TBC1D2B, TBC1 domain family member 2B in Homo sapiens [Q9UPU7] (entries 1 to 192 of 385)

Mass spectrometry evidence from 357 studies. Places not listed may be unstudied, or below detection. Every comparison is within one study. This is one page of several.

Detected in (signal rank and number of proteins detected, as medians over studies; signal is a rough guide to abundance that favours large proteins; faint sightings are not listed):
• iPSC-derived retinal pigment epithelium  no. 1300 of 7600 (1 study)
• HFFF2 cells  no. 1400 of 6700 (1 study)
• mesangial cells  no. 1400 of 6800 (1 study)
• midbrain organoids  no. 1400 of 6300 (1 study)
• KBM-7 cells  no. 1600 of 7500 (1 study)
• pleura  no. 1400 of 5500 (1 study)
• osteoblasts  no. 1700 of 7100 (1 study)
• MRC-5 cells  no. 1600 of 5900 (1 study)
• foreskin fibroblasts  no. 1900 of 7200 (1 study)
• fibroblasts (Homo sapiens with Murine respirovirus)  no. 1900 of 7300 (1 study)
• TEX cells  no. 1800 of 6800 (1 study)
• fibroblasts  no. 1900 of 7300 (3 studies, 1900 to 4900)
• MRC-5 cells (Homo sapiens with Simian adenovirus Y25 with Severe acute respiratory syndrome coronavirus 2)  no. 1700 of 5900 (1 study)
• PEO1 cells  no. 1800 of 6300 (1 study)
• HFFF-TERT fibroblasts (Homo sapiens with Vaccinia virus)  no. 2000 of 6900 (2 studies, 1900 to 2100)
• pancreatic tumor  no. 2200 of 8200 (2 studies, 1800 to 2500)
• valve interstitial cells  no. 2100 of 7600 (1 study)
• HFFF-TERT fibroblasts  no. 2000 of 6900 (2 studies, 1900 to 2200)
• LM2 cells  no. 2100 of 7400 (1 study)
• bone marrow mesenchymal stem cells  no. 2100 of 7100 (1 study)
• giant cell tumor of bone cells  no. 2100 of 7000 (1 study)
• pancreatic stroma  no. 1800 of 5300 (1 study)
• LPS141 cells  no. 2100 of 6600 (1 study)
• HFFF-TERT fibroblasts (Homo sapiens with human cytomegalovirus)  no. 2000 of 5800 (1 study)
• skeletal muscle  no. 1900 of 4900 (2 studies, 1300 to 2500)
• NCI-H1568 cells  no. 2300 of 7200 (1 study)
• Hs 578T cells  no. 2000 of 5500 (1 study)
• OCI-Ly1 cells  no. 2500 of 7900 (1 study)
• cultured adipocytes  no. 2200 of 6000 (1 study)
• synovial membrane  no. 2300 of 7000 (1 study)
• urothelial cells  no. 2400 of 7500 (1 study)
• mesenchymal stem cells  no. 2400 of 6900 (2 studies, 1300 to 3400)
• ARPE-19 cells  no. 2300 of 6600 (2 studies, 1400 to 3200)
• pancreas  no. 2300 of 6400 (3 studies, 960 to 3400)
• urothelial cells (Homo sapiens with BK polyomavirus)  no. 2500 of 7500 (1 study)
• metastatic pancreatic ductal adenocarcinoma tumor  no. 2400 of 7000 (1 study)
• retinal pigment epithelium  no. 2500 of 7100 (1 study)
• placenta barrier model  no. 2500 of 7000 (1 study)
• hTERT RPE-1 cells  no. 2600 of 7800 (2 studies, 2600 to 2700)
• EA.hy926 cells  no. 2600 of 7900 (2 studies, 2600 to 2700)
• HFFF2 cells (Homo sapiens with Human betaherpesvirus 5)  no. 2500 of 6800 (1 study)
• bronchoalveolar lavage fluid  no. 2000 of 4600 (1 study)
• K029A cells  no. 2500 of 6600 (1 study)
• blood neutrophils  no. 1900 of 4000 (7 studies, 1500 to 2700)
• Burkitt lymphoma tumor  no. 2100 of 4900 (1 study)
• cholangiocytes  no. 2700 of 7500 (1 study)
• osteosarcoma cells  no. 2700 of 7100 (1 study)
• lung  no. 3000 of 8800 (3 studies, 2500 to 5200)
• MDA-MB-231-LM2 cells  no. 2400 of 5600 (1 study)
• melanoma  no. 2800 of 7300 (1 study)
• U1 cells (Homo sapiens with Human immunodeficiency virus 1)  no. 2700 of 6400 (1 study)
• kidney tubular epithelial cells  no. 3200 of 9200 (1 study)
• cervical squamous cell carcinoma cells  no. 2600 of 6300 (1 study)
• skull  no. 1900 of 3300 (1 study)
• low-density neutrophils  no. 1900 of 3200 (1 study)
• SUM159PT cells  no. 2600 of 6000 (2 studies, 2500 to 2700)
• OVCAR-8 cells  no. 2700 of 6300 (2 studies, 1000 to 4400)
• cerebral organoids  no. 2500 of 5100 (2 studies, 1400 to 3500)
• neutrophils  no. 1900 of 3100 (4 studies, 1700 to 2500)
• meninges  no. 1900 of 3100 (1 study)
• CD8+ CAR-T cells  no. 2800 of 6400 (1 study)
• skull bone marrow  no. 2300 of 4300 (1 study)
• transplanted colon organoids  no. 2900 of 6700 (1 study)
• NCI-H2030 cells  no. 2800 of 6200 (1 study)
• coronary artery smooth muscle cells  no. 2200 of 3700 (2 studies, 2000 to 2400)
• U937 cells  no. 2800 of 6100 (4 studies, 2600 to 3300)
• T-ALL cells  no. 3100 of 7500 (1 study)
• liver metastasis  no. 3000 of 7000 (1 study)
• skin-derived mast cells  no. 2300 of 4100 (1 study)
• colon organoids  no. 3100 of 7500 (1 study)
• HFFF-TERT fibroblasts (Homo sapiens with Human betaherpesvirus 5)  no. 3100 of 7000 (2 studies, 2400 to 3700)
• T cells  no. 2700 of 5300 (2 studies, 2000 to 3300)
• MDA-MB-231 cells  no. 3100 of 7000 (9 studies, middle half 2900 to 4300)
• adrenal gland  no. 3100 of 6900 (2 studies, 2600 to 3600)
• BT-549 cells  no. 3200 of 7200 (2 studies, 2400 to 3900)
• skin fibroblasts  no. 2800 of 5700 (3 studies, 2400 to 3400)
• dermal microvascular endothelial cells  no. 3000 of 6700 (2 studies, 1900 to 4200)
• head and neck squamous cell carcinoma tumor  no. 3600 of 9200 (1 study)
• pelvis bone marrow  no. 2800 of 5500 (1 study)
• BT-474 cells  no. 2900 of 5600 (3 studies, 2700 to 5300)
• heart left ventricle  no. 2800 of 5300 (2 studies, 790 to 4800)
• QBI-293 cells  no. 3200 of 7000 (1 study)
• OV81.2 cells  no. 3300 of 7200 (1 study)
• AML cells  no. 3000 of 5800 (2 studies, 2200 to 3800)
• GSC456 glioblastoma stem cells  no. 3200 of 7000 (1 study)
• RC-K8 cells  no. 3400 of 7800 (1 study)
• A549 cells (Homo sapiens with Influenza A virus)  no. 3700 of 8800 (2 studies, 3400 to 3900)
• monocyte-derived macrophages  no. 3000 of 5800 (3 studies, 2900 to 3400)
• lentoid bodies  no. 3700 of 8700 (1 study)
• T47D cells  no. 3000 of 5600 (1 study)
• lung microvascular endothelial cells  no. 2700 of 4600 (1 study)
• OV231 cells  no. 3400 of 7200 (1 study)
• PLB-985 cells  no. 3100 of 5900 (1 study)
• exocrine pancreas parenchyma  no. 3100 of 5900 (1 study)
• colon goblet cells  no. 3300 of 6800 (1 study)
• pancreatic cancer cell lines  no. 2400 of 3500 (1 study)
• synovial fibroblasts  no. 3100 of 6000 (1 study)
• BT-20 cells  no. 3600 of 8100 (1 study)
• CD4+CCR6+ T cells  no. 2900 of 5000 (1 study)
• pelvis  no. 3000 of 5400 (1 study)
• D283 Med cells  no. 4000 of 9600 (1 study)
• liver  no. 3400 of 7000 (3 studies, 2500 to 3500)
• KG-1a cells  no. 3200 of 6000 (1 study)
• hepatic stellate cells  no. 3300 of 6400 (1 study)
• HaCaT cells (Homo sapiens with Human alphaherpesvirus 1)  no. 3100 of 5800 (1 study)
• renal proximal tubular epithelial cells  no. 3600 of 7500 (1 study)
• memory T cells  no. 3100 of 5500 (1 study)
• JJN-3 cells  no. 3800 of 8400 (1 study)
• A673 cells  no. 3300 of 6300 (1 study)
• A549-ACE2 cells (Homo sapiens with Severe acute respiratory syndrome coronavirus 2)  no. 3300 of 6300 (1 study)
• TIG-3 cells  no. 3400 of 6700 (1 study)
• dermal fibroblasts  no. 3400 of 6400 (3 studies, 2700 to 3600)
• HL-60 cells  no. 3200 of 5700 (3 studies, 1000 to 4000)
• renal proximal tubular epithelial cells (Homo sapiens with BK polyomavirus)  no. 3700 of 7500 (1 study)
• SK-BR-3 cells  no. 3200 of 5700 (2 studies, 2800 to 3600)
• CD34+ hematopoietic stem/progenitor cells  no. 3500 of 7000 (1 study)
• PANC-1 cells  no. 3800 of 7800 (3 studies, 3600 to 5100)
• 1BR3-hTERT cells  no. 3700 of 7400 (1 study)
• Jurkat cells  no. 3700 of 7500 (9 studies, middle half 2500 to 4400)
• Kasumi-1 cells  no. 2900 of 4500 (3 studies, 1200 to 3800)
• LS1034 cells  no. 3800 of 7900 (1 study)
• COR-L24 cells  no. 4000 of 8500 (1 study)
• dermal lymphatic endothelial cells  no. 2900 of 4600 (1 study)
• lymphoma cell lines  no. 4100 of 9100 (1 study)
• EOL-1 cells  no. 3300 of 5900 (1 study)
• THP-1 cells  no. 3400 of 6200 (5 studies, 2000 to 4300)
• colon  no. 3300 of 5800 (2 studies, 2000 to 4600)
• vertebra bone marrow  no. 3200 of 5400 (1 study)
• breast  no. 3700 of 7300 (1 study)
• naive T cells  no. 3200 of 5400 (1 study)
• cancer-associated fibroblasts  no. 3600 of 6700 (2 studies, 2800 to 4400)
• PL-21 cells  no. 3300 of 5700 (1 study)
• KG-1 cells  no. 3400 of 6000 (1 study)
• fibroblasts (Homo sapiens with Human betaherpesvirus 5)  no. 3700 of 6900 (1 study)
• colon mucosa  no. 3100 of 4900 (1 study)
• BJ-5ta cells  no. 3600 of 6400 (1 study)
• NB4 cells  no. 3400 of 6000 (1 study)
• brain microvascular endothelial cells  no. 3200 of 5300 (3 studies, 390 to 3600)
• endothelial colony forming cells  no. 4100 of 8300 (1 study)
• A549-ACE2 cells  no. 3500 of 6300 (1 study)
• leukemic stem/progenitor cells  no. 4000 of 7800 (1 study)
• left atrium  no. 3300 of 5300 (1 study)
• Ramos cells  no. 3700 of 6700 (2 studies, 3500 to 3900)
• HT-1080 cells  no. 4200 of 8500 (2 studies, 4100 to 4300)
• left ventricle  no. 3200 of 5000 (1 study)
• T24 cells  no. 4000 of 7700 (2 studies, 3800 to 4300)
• skin  no. 3400 of 5400 (1 study)
• RKO cells  no. 3900 of 7300 (3 studies, 3700 to 5000)
• iPSC-derived astrocytes  no. 3800 of 6900 (3 studies, 3500 to 4100)
• MOLM-13 cells  no. 4000 of 7600 (2 studies, 3800 to 4300)
• iPSC-derived endothelial cells  no. 3800 of 6700 (1 study)
• ML-2 cells  no. 3600 of 5800 (1 study)
• HEK293T cells  no. 4200 of 8000 (10 studies, middle half 3600 to 5100)
• DAOY cells  no. 3900 of 7000 (1 study)
• right atrium  no. 3400 of 5300 (1 study)
• peripheral blood mononuclear cells  no. 3700 of 6100 (2 studies)
• testis  no. 3600 of 5700 (1 study)
• HEK293 cells  no. 4200 of 7700 (13 studies, middle half 3800 to 4600)
• CD4+ CAR-T cells  no. 3400 of 5100 (1 study)
• MM.1S cells  no. 4000 of 7000 (3 studies, 2100 to 4800)
• lung tumor  no. 3600 of 5800 (2 studies, 2800 to 4500)
• MCF-7 cells  no. 4200 of 7800 (9 studies, middle half 3900 to 5100)
• liver spheroids  no. 3700 of 5900 (1 study)
• bronchial epithelial cells  no. 3500 of 5500 (1 study)
• choroid plexus organoids  no. 3800 of 6300 (1 study)
• bronchial epithelial cells (Homo sapiens with Severe acute respiratory syndrome coronavirus 2)  no. 3500 of 5400 (1 study)
• MIA PaCa-2 cells  no. 4000 of 7000 (3 studies, 3900 to 5000)
• vertebra  no. 3700 of 5700 (1 study)
• iPSC-derived microglia  no. 4000 of 6700 (2 studies, 3700 to 4300)
• DLD-1 cells  no. 4700 of 9300 (2 studies, 3600 to 5700)
• mobilized peripheral blood CD34+ cells  no. 4400 of 8300 (1 study)
• bronchial epithelial cells (Homo sapiens with Severe acute respiratory syndrome-related coronavirus)  no. 3600 of 5400 (1 study)
• SK-MEL-28 cells  no. 5100 of 11000 (1 study)
• LX-2 cells  no. 4200 of 7300 (2 studies, 4000 to 4400)
• kidney  no. 3900 of 6400 (1 study)
• K562 cells  no. 4400 of 8200 (2 studies, 4100 to 4800)
• SNU-C5 cells (Homo sapiens with Escherichia coli)  no. 4700 of 9100 (1 study)
• cultured breast cell line  no. 4200 of 6900 (1 study)
• VL-17A cells  no. 3900 of 6100 (1 study)
• MDA-MB-468 cells  no. 4500 of 8200 (2 studies, 2800 to 6200)
• SD-1 cells  no. 3800 of 5700 (1 study)
• MV4-11 cells  no. 4100 of 6700 (5 studies, 2600 to 5000)
• NCI-H929 cells  no. 4600 of 8500 (1 study)
• SW620 cells  no. 4300 of 7300 (2 studies)
• pericytes  no. 4100 of 6500 (1 study)
• THP-1 macrophages  no. 4000 of 6300 (2 studies, 3400 to 4600)
• thoracic aorta  no. 4200 of 6800 (1 study)
• PSN1 cells  no. 4800 of 8900 (1 study)
• SNU-C5 cells  no. 4500 of 8000 (1 study)
• blood outgrowth endothelial cells  no. 4700 of 8300 (1 study)
• ovarian tumor  no. 4600 of 8100 (2 studies, 4100 to 5100)
• U2OS cells  no. 4500 of 7600 (5 studies, 1900 to 5200)